RH28 – DEAD-box ATP-dependent RNA helicase 28 in Arabidopsis thaliana

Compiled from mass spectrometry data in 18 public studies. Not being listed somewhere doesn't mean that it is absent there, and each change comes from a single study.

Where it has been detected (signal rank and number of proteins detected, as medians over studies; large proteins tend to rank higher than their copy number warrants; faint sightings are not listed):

• cell suspension culture: rank 2200 of 4800 (1 study)
• mature pollen: rank 2100 of 3700 (1 study)
• cultured cells: rank 2400 of 4700 (2 studies, 1500 to 3300)
• root: rank 3100 of 7100 (4 studies, 2700 to 5000)
• whole plant: rank 7000 of 10000 (1 study)

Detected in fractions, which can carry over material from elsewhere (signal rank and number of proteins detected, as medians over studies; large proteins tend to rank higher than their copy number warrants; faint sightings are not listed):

• leaf, cell wall: rank 290 of 2300 (1 study)
• root, plasma membrane: rank 1400 of 4800 (1 study)

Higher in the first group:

• Arabidopsis thaliana suspension cell cultures; phosphate vs phosphate-starved: 1.6x (n=4)
• leaves of mature rosette of Arabidopsis thaliana; ciaf1-1 mutant vs wild type Col-0: 1.4x (n=2)
• shoots of Arabidopsis thaliana seedlings; 48 h phosphate resupply vs continued phosphate starvation: 3.2x (n=4)

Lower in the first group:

• 8-day-old dark-grown seedlings of Arabidopsis thaliana; lon1-1 mutant vs wild type Col-0: 1.6x (n=3)
• Arabidopsis thaliana cell suspension cultures; light-grown vs dark-grown: 2.1x (n=4)
• Arabidopsis thaliana plants; nitrogen starvation vs control with nitrogen, in atg7 knockout: quantified only in atg7 control (n=4)

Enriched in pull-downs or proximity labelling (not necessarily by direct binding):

• anti-FLAG immunoprecipitates from crosslinked nuclei of Arabidopsis thaliana seedlings; VRN1-FLAG line #37 IP vs IP in wild type without the transgene: 3.3x (n=2)
• streptavidin pull-downs from 10-day-old Arabidopsis thaliana seedlings; PININ-TurboID vs TurboID-YFP control: quantified only in PININ-TurboID (n=3)
• streptavidin pull-downs from 7-day-old Arabidopsis thaliana seedlings expressing TurboID-Venus-ROP6 vs streptavidin pull-downs from 7-day-old Arabidopsis thaliana seedlings expressing TurboID-YFP; TurboID-ROP6 pull-down vs TurboID-YFP alone, both IAA-treated: 4.7x (n=3)